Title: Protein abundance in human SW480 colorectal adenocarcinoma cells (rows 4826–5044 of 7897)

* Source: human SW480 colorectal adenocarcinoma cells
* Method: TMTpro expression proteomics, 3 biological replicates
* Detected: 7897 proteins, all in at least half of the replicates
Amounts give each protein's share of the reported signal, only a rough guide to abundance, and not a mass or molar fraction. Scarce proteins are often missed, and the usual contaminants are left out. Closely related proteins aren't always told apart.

4826. FCHO2, F-BAR domain only protein 2 | 13 ppm
4827. TCF12, Transcription factor 12 | 13 ppm
4828. DCP1B, mRNA-decapping enzyme 1B | 13 ppm
4829. KIF20B, Kinesin-like protein KIF20B | 13 ppm
4830. UQCRH, Cytochrome b-c1 complex subunit 6, mitochondrial | 13 ppm
4831. MOB2, MOB kinase activator 2 | 13 ppm
4832. C19orf47, Uncharacterized protein C19orf47 | 13 ppm
4833. LIN9, Protein lin-9 homolog | 13 ppm
4834. MAU2, MAU2 chromatid cohesion factor homolog | 13 ppm
4835. PPP3CB, Serine/threonine-protein phosphatase 2B catalytic subunit beta isoform | 13 ppm
4836. MTG2, Mitochondrial ribosome-associated GTPase 2 | 13 ppm
4837. SLC44A1, Choline transporter-like protein 1 | 13 ppm
4838. COA1, Cytochrome c oxidase assembly factor 1 homolog | 13 ppm
4839. AJUBA, LIM domain-containing protein ajuba | 13 ppm
4840. SH3TC1, SH3 domain and tetratricopeptide repeat-containing protein 1 | 13 ppm
4841. TFDP1, Transcription factor Dp-1 | 13 ppm
4842. KLHL42, Kelch-like protein 42 | 13 ppm
4843. SOWAHC, Ankyrin repeat domain-containing protein SOWAHC | 12 ppm
4844. MED10, Mediator of RNA polymerase II transcription subunit 10 | 12 ppm
4845. KMT2B, Histone-lysine N-methyltransferase 2B | 12 ppm
4846. DNAJC1, DnaJ homolog subfamily C member 1 | 12 ppm
4847. RMI2, RecQ-mediated genome instability protein 2 | 12 ppm
4848. TRABD, TraB domain-containing protein | 12 ppm
4849. GINS2, DNA replication complex GINS protein PSF2 | 12 ppm
4850. RUNX3, Runt-related transcription factor 3 | 12 ppm
4851. APCDD1, Protein APCDD1 | 12 ppm
4852. ZNF20, Zinc finger protein 20 | 12 ppm
4853. HDAC6, Protein deacetylase HDAC6 | 12 ppm
4854. KAT2A, Histone acetyltransferase KAT2A | 12 ppm
4855. CDK9, Cyclin-dependent kinase 9 | 12 ppm
4856. CORO2A, Coronin-2A | 12 ppm
4857. LYRM1, LYR motif-containing protein 1 | 12 ppm
4858. PTPN14, Tyrosine-protein phosphatase non-receptor type 14 | 12 ppm
4859. WDR59, GATOR2 complex protein WDR59 | 12 ppm
4860. SLC43A1, Large neutral amino acids transporter small subunit 3 | 12 ppm
4861. COMMD2, COMM domain-containing protein 2 | 12 ppm
4862. SNTB2, Beta-2-syntrophin | 12 ppm
4863. JPH1, Junctophilin-1 | 12 ppm
4864. EPN2, Epsin-2 | 12 ppm
4865. ING1, Inhibitor of growth protein 1 | 12 ppm
4866. NR2C2, Nuclear receptor subfamily 2 group C member 2 | 12 ppm
4867. KIAA1671, Uncharacterized protein KIAA1671 | 12 ppm
4868. RPS6KA5, Ribosomal protein S6 kinase alpha-5 | 12 ppm
4869. ZNF644, Zinc finger protein 644 | 12 ppm
4870. SMAD1, Mothers against decapentaplegic homolog 1 | 12 ppm
4871. MPP7, MAGUK p55 subfamily member 7 | 12 ppm
4872. NRM, Nurim | 12 ppm
4873. FOXA2, Hepatocyte nuclear factor 3-beta | 12 ppm
4874. RAB17, Ras-related protein Rab-17 | 12 ppm
4875. ATRN, Attractin | 12 ppm
4876. POLR3F, DNA-directed RNA polymerase III subunit RPC6 | 12 ppm
4877. HAUS1, HAUS augmin-like complex subunit 1 | 12 ppm
4878. TAF5L, TAF5-like RNA polymerase II p300/CBP-associated factor-associated factor 65 kDa subunit 5L | 12 ppm
4879. KIAA0319L, Dyslexia-associated protein KIAA0319-like protein | 12 ppm
4880. ARNT, Aryl hydrocarbon receptor nuclear translocator | 12 ppm
4881. AASS, Alpha-aminoadipic semialdehyde synthase, mitochondrial | 12 ppm
4882. ST14, Suppressor of tumorigenicity 14 protein | 12 ppm
4883. SRGAP1, SLIT-ROBO Rho GTPase-activating protein 1 | 12 ppm
4884. NUDT16, U8 snoRNA-decapping enzyme | 12 ppm
4885. ZGPAT, Zinc finger CCCH-type with G patch domain-containing protein | 12 ppm
4886. TTF2, Transcription termination factor 2 | 12 ppm
4887. MTSS2, Protein MTSS 2 | 12 ppm
4888. GAS6, Growth arrest-specific protein 6 | 12 ppm
4889. RBMXL1, RNA binding motif protein, X-linked-like-1 | 12 ppm
4890. LETMD1, LETM1 domain-containing protein 1 | 12 ppm
4891. MRPL48, Large ribosomal subunit protein mL48 | 12 ppm
4892. ARSA, Arylsulfatase A | 12 ppm
4893. QPRT, Nicotinate-nucleotide pyrophosphorylase [carboxylating] | 12 ppm
4894. HELZ, Probable helicase with zinc finger domain | 12 ppm
4895. SPCS1, Signal peptidase complex subunit 1 | 12 ppm
4896. EML3, Echinoderm microtubule-associated protein-like 3 | 12 ppm
4897. CTH, Cystathionine gamma-lyase | 12 ppm
4898. PLBD1, Phospholipase B-like 1 | 12 ppm
4899. NHSL1, NHS-like protein 1 | 12 ppm
4900. RERE, Arginine-glutamic acid dipeptide repeats protein | 12 ppm
4901. TRIOBP, TRIO and F-actin-binding protein | 12 ppm
4902. BIRC5, Baculoviral IAP repeat-containing protein 5 | 12 ppm
4903. HIF1AN, Hypoxia-inducible factor 1-alpha inhibitor | 12 ppm
4904. IFT22, Intraflagellar transport protein 22 homolog | 12 ppm
4905. PHKG2, Phosphorylase b kinase gamma catalytic chain, liver/testis isoform | 12 ppm
4906. PPP1R11, E3 ubiquitin-protein ligase PPP1R11 | 12 ppm
4907. TMEM163, Transmembrane protein 163 | 12 ppm
4908. CYB5R4, Cytochrome b5 reductase 4 | 12 ppm
4909. COQ9, Ubiquinone biosynthesis protein COQ9, mitochondrial | 12 ppm
4910. MRGBP, MRG/MORF4L-binding protein | 12 ppm
4911. AHCYL2, Adenosylhomocysteinase 3 | 12 ppm
4912. SURF1, Surfeit locus protein 1 | 12 ppm
4913. SYVN1, E3 ubiquitin-protein ligase synoviolin | 12 ppm
4914. NSUN4, 5-cytosine rRNA methyltransferase NSUN4 | 12 ppm
4915. TUBGCP4, Gamma-tubulin complex component 4 | 12 ppm
4916. PRKCZ, Protein kinase C zeta type | 12 ppm
4917. BAG4, BAG family molecular chaperone regulator 4 | 12 ppm
4918. CIZ1, Cip1-interacting zinc finger protein | 12 ppm
4919. GINS4, DNA replication complex GINS protein SLD5 | 12 ppm
4920. SELENOS, Selenoprotein S | 12 ppm
4921. CEP97, Centrosomal protein of 97 kDa | 12 ppm
4922. NMNAT1, Nicotinamide/nicotinic acid mononucleotide adenylyltransferase 1 | 12 ppm
4923. UVRAG, UV radiation resistance-associated gene protein | 12 ppm
4924. METTL26, Methyltransferase-like 26 | 12 ppm
4925. TSR3, 18S rRNA aminocarboxypropyltransferase | 12 ppm
4926. TGS1, Trimethylguanosine synthase | 12 ppm
4927. GUF1, Translation factor GUF1, mitochondrial | 12 ppm
4928. ATP7A, Copper-transporting ATPase 1 | 12 ppm
4929. SQLE, Squalene monooxygenase | 12 ppm
4930. FHL3, Four and a half LIM domains protein 3 | 12 ppm
4931. FTL, Ferritin light chain | 12 ppm
4932. RIPOR1, Rho family-interacting cell polarization regulator 1 | 12 ppm
4933. PPM1H, Protein phosphatase 1H | 12 ppm
4934. PANK2, Pantothenate kinase 2, mitochondrial | 12 ppm
4935. CMTR2, Cap-specific mRNA (nucleoside-2'-O-)-methyltransferase 2 | 12 ppm
4936. NEBL, Nebulette | 12 ppm
4937. INTS15, Integrator complex subunit 15 | 12 ppm
4938. YIPF3, Protein YIPF3 | 12 ppm
4939. KCTD5, BTB/POZ domain-containing protein KCTD5 | 12 ppm
4940. FAM234A, Protein FAM234A | 12 ppm
4941. DNAJC15, DnaJ homolog subfamily C member 15 | 12 ppm
4942. DENND4C, DENN domain-containing protein 4C | 12 ppm
4943. PCBP4, Poly(rC)-binding protein 4 | 12 ppm
4944. TIMM29, Mitochondrial import inner membrane translocase subunit Tim29 | 12 ppm
4945. CHURC1, Protein Churchill | 12 ppm
4946. DMTN, Dematin | 12 ppm
4947. LRCH4, Leucine-rich repeat and calponin homology domain-containing protein 4 | 12 ppm
4948. C5orf24, UPF0461 protein C5orf24 | 12 ppm
4949. TRMU, Mitochondrial tRNA-specific 2-thiouridylase 1 | 12 ppm
4950. SLC7A6OS, Probable RNA polymerase II nuclear localization protein SLC7A6OS | 12 ppm
4951. DDX11, ATP-dependent DNA helicase DDX11 | 12 ppm
4952. ATXN7L3, Ataxin-7-like protein 3 | 12 ppm
4953. MTCL1, Microtubule cross-linking factor 1 | 12 ppm
4954. TIPIN, TIMELESS-interacting protein | 12 ppm
4955. PIK3R2, Phosphatidylinositol 3-kinase regulatory subunit beta | 12 ppm
4956. STX17, Syntaxin-17 | 12 ppm
4957. NCAPH2, Condensin-2 complex subunit H2 | 12 ppm
4958. ZBTB7B, Zinc finger and BTB domain-containing protein 7B | 12 ppm
4959. TAPBP, Tapasin | 12 ppm
4960. BAK1, Bcl-2 homologous antagonist/killer | 12 ppm
4961. CMC1, COX assembly mitochondrial protein homolog | 12 ppm
4962. BRAF, Serine/threonine-protein kinase B-raf | 12 ppm
4963. DIAPH3, Protein diaphanous homolog 3 | 12 ppm
4964. DTNB, Dystrobrevin beta | 12 ppm
4965. TSC22D1, TSC22 domain family protein 1 | 12 ppm
4966. MYADM, Myeloid-associated differentiation marker | 12 ppm
4967. SGTB, Small glutamine-rich tetratricopeptide repeat-containing protein beta | 11 ppm
4968. TOMM7, Mitochondrial import receptor subunit TOM7 homolog | 11 ppm
4969. FAM83D, Protein FAM83D | 11 ppm
4970. CAMK4, Calcium/calmodulin-dependent protein kinase type IV | 11 ppm
4971. AGRN, Agrin | 11 ppm
4972. GTF3C2, General transcription factor 3C polypeptide 2 | 11 ppm
4973. MAP3K7, Mitogen-activated protein kinase kinase kinase 7 | 11 ppm
4974. TNRC6A, Trinucleotide repeat-containing gene 6A protein | 11 ppm
4975. BRD1, Bromodomain-containing protein 1 | 11 ppm
4976. TECPR2, Tectonin beta-propeller repeat-containing protein 2 | 11 ppm
4977. PPP2R5C, Serine/threonine-protein phosphatase 2A 56 kDa regulatory subunit gamma isoform | 11 ppm
4978. FAM20B, Glycosaminoglycan xylosylkinase | 11 ppm
4979. PNPLA4, Patatin-like phospholipase domain-containing protein 4 | 11 ppm
4980. PPP6R2, Serine/threonine-protein phosphatase 6 regulatory subunit 2 | 11 ppm
4981. SEMA4C, Semaphorin-4C | 11 ppm
4982. EIF4EBP1, Eukaryotic translation initiation factor 4E-binding protein 1 | 11 ppm
4983. SPRY4, Protein sprouty homolog 4 | 11 ppm
4984. YIPF6, Protein YIPF6 | 11 ppm
4985. SPG21, Maspardin | 11 ppm
4986. MAPKAP1, Target of rapamycin complex 2 subunit MAPKAP1 | 11 ppm
4987. RICTOR, Rapamycin-insensitive companion of mTOR | 11 ppm
4988. C15orf40, UPF0235 protein C15orf40 | 11 ppm
4989. ICA1, Islet cell autoantigen 1 | 11 ppm
4990. TUT4, Terminal uridylyltransferase 4 | 11 ppm
4991. KDM6A, Lysine-specific demethylase 6A | 11 ppm
4992. RPGR, X-linked retinitis pigmentosa GTPase regulator | 11 ppm
4993. SNX18, Sorting nexin-18 | 11 ppm
4994. SENP1, Sentrin-specific protease 1 | 11 ppm
4995. GXYLT1, Glucoside xylosyltransferase 1 | 11 ppm
4996. FBXO30, F-box only protein 30 | 11 ppm
4997. COX19, Cytochrome c oxidase assembly protein COX19 | 11 ppm
4998. WDR91, WD repeat-containing protein 91 | 11 ppm
4999. TMEM9, Proton-transporting V-type ATPase complex assembly regulator TMEM9 | 11 ppm
5000. HAUS3, HAUS augmin-like complex subunit 3 | 11 ppm
5001. TWNK, Twinkle mtDNA helicase | 11 ppm
5002. TM7SF3, Transmembrane 7 superfamily member 3 | 11 ppm
5003. CLK3, Dual specificity protein kinase CLK3 | 11 ppm
5004. GPAA1, GPI-anchor transamidase component GPAA1 | 11 ppm
5005. PLEKHD1, Pleckstrin homology domain-containing family D member 1 | 11 ppm
5006. FBXO2, F-box only protein 2 | 11 ppm
5007. CABIN1, Calcineurin-binding protein cabin-1 | 11 ppm
5008. CEP250, Centrosome-associated protein CEP250 | 11 ppm
5009. RAB43, Ras-related protein Rab-43 | 11 ppm
5010. PUS10, tRNA pseudouridine synthase Pus10 | 11 ppm
5011. ACBD7, Acyl-CoA-binding domain-containing protein 7 | 11 ppm
5012. VARS2, Valine--tRNA ligase, mitochondrial | 11 ppm
5013. CHMP3, Charged multivesicular body protein 3 | 11 ppm
5014. CLCC1, Chloride channel CLIC-like protein 1 | 11 ppm
5015. CNOT11, CCR4-NOT transcription complex subunit 11 | 11 ppm
5016. ATXN1L, Ataxin-1-like | 11 ppm
5017. SUPT4H1, Transcription elongation factor SPT4 | 11 ppm
5018. TTI1, TELO2-interacting protein 1 homolog | 11 ppm
5019. RASSF6, Ras association domain-containing protein 6 | 11 ppm
5020. USP25, Ubiquitin carboxyl-terminal hydrolase 25 | 11 ppm
5021. GMEB1, Glucocorticoid modulatory element-binding protein 1 | 11 ppm
5022. EPB41L1, Band 4.1-like protein 1 | 11 ppm
5023. QRSL1, Glutamyl-tRNA(Gln) amidotransferase subunit A, mitochondrial | 11 ppm
5024. LGALSL, Galectin-related protein | 11 ppm
5025. PRKACG, cAMP-dependent protein kinase catalytic subunit gamma | 11 ppm
5026. SUDS3, Sin3 histone deacetylase corepressor complex component SDS3 | 11 ppm
5027. TTPAL, Alpha-tocopherol transfer protein-like | 11 ppm
5028. ATAD2B, ATPase family AAA domain-containing protein 2B | 11 ppm
5029. MIF4GD, MIF4G domain-containing protein | 11 ppm
5030. TIMM17A, Mitochondrial import inner membrane translocase subunit Tim17-A | 11 ppm
5031. TMEM38B, Trimeric intracellular cation channel type B | 11 ppm
5032. MRPL35, Large ribosomal subunit protein bL35m | 11 ppm
5033. FAM111A, Serine protease FAM111A | 11 ppm
5034. INPPL1, Phosphatidylinositol 3,4,5-trisphosphate 5-phosphatase 2 | 11 ppm
5035. PSMB9, Proteasome subunit beta type-9 | 11 ppm
5036. FBLIM1, Filamin-binding LIM protein 1 | 11 ppm
5037. PTDSS2, Phosphatidylserine synthase 2 | 11 ppm
5038. DCAF11, DDB1- and CUL4-associated factor 11 | 11 ppm
5039. JUN, Transcription factor Jun | 11 ppm
5040. TSPAN9, Tetraspanin-9 | 11 ppm
5041. CAMKMT, Calmodulin-lysine N-methyltransferase | 11 ppm
5042. C2orf69, Mitochondrial protein C2orf69 | 11 ppm
5043. TPM1, Tropomyosin alpha-1 chain | 11 ppm
5044. APOL2, Apolipoprotein L2 | 11 ppm